## Oxidized phospholipids in human MDA-MB-231 breast cancer cells (control shRNA) after 10 µM RSL3 versus DMSO for 2 h

MDA-MB-231 is a mesenchymal-like human breast cancer line that expresses high levels of the EMT transcription factor Zeb1. Cells carrying a control shRNA were treated for 2 h with the GPX4 inhibitor RSL3 or with DMSO. GPX4 normally reduces phospholipid hydroperoxides, so blocking it lets peroxidized phospholipids build up and can trigger ferroptosis. Oxidized phosphatidylethanolamine (PE), phosphatidylcholine (PC) and phosphatidylinositol (PI) species carrying arachidonic (20:4) or adrenic (22:4) acid with one to three added oxygens were measured by targeted LC-MS/MS.

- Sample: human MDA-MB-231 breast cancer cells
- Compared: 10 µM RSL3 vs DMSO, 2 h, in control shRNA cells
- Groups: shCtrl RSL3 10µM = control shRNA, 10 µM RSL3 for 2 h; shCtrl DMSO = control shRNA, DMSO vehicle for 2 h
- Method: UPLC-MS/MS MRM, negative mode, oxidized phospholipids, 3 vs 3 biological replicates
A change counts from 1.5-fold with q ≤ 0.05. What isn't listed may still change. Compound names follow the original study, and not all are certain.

Of 35 compounds compared, 17 were higher and none lower in “shCtrl RSL3 10µM” than in “shCtrl DMSO”.

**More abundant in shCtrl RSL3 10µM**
- PE 18:1/20:4;O3; 6.2-fold, 3/3 agree
- PE 16:0/22:4;O3 (tentative); 6.2-fold, 3/3 agree
- PE 16:0/20:4;O3; 5.6-fold, 3/3 agree
- PE 18:0/20:4;O3; 5-fold, 3/3 agree
- PE 18:0/22:4;O3 (tentative); 4.9-fold, 3/3 agree
- PI 18:0/20:4;O3; 4.7-fold, 3/3 agree
- PI 18:0/22:4;O2 (tentative); 4.5-fold, 3/3 agree
- PC 16:0/20:4;O3; 4-fold, 3/3 agree
- PI 18:0/22:4;O3 (tentative); 3.9-fold, 3/3 agree
- PI 18:1/20:4;O3; 3.4-fold, 3/3 agree
- PC 18:0/20:4;O3; 2.6-fold, 3/3 agree
- PE 18:0/22:4;O2 (tentative); 2.4-fold, 3/3 agree
- PI 18:1/20:4;O; 2.3-fold, 3/3 agree
- PI 18:0/20:4;O; 2.3-fold, 3/3 agree
- PI 18:0/20:4;O2; 2.1-fold, 3/3 agree
- PE 18:1/20:4;O; 2.1-fold, 3/3 agree
- PC 16:0/22:4;O; 1.6-fold, 3/3 agree

The largest increases are in species with three added oxygens, and these include PE, PI and PC, all carrying a 20:4 or 22:4 chain paired with 16:0, 18:0 or 18:1. Several assignments of species with a 22:4 chain are tentative.